**Gallus gallus PTPN1 (Tyrosine-protein phosphatase non-receptor type 1) [O13016]**

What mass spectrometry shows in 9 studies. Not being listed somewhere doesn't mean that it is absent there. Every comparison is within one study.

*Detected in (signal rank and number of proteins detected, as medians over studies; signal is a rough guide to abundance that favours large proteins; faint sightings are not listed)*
* bursa of Fabricius (Gallus gallus with Reticuloendotheliosis virus) — rank 820 of 5600 (1 study)
* DT40 cells — rank 1200 of 5100 (2 studies, 900 to 1500)
* chondrogenic micromass culture — rank 1800 of 5900 (1 study)
* DF-1 cells — rank 1300 of 2800 (1 study)
* embryonic fibroblasts — rank 1200 of 2300 (1 study)
* midbrain — rank 1900 of 5800 (1 study)
* DF-1 cells (Gallus gallus with Infectious bursal disease virus) — rank 1400 of 2900 (1 study)
* liver — rank 2800 of 5300 (1 study)

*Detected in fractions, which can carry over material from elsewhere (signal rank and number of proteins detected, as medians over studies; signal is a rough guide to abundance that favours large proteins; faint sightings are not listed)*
* DT40 cells, chromatin — rank 210 of 4200 (1 study)

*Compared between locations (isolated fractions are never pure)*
* migrasomes (collagen) vs cell body — Gallus gallus embryo cells — 1.5x lower (n=3)
* migrasomes (trypsin) vs cell body — Gallus gallus embryo cells — 1.6x lower (n=2)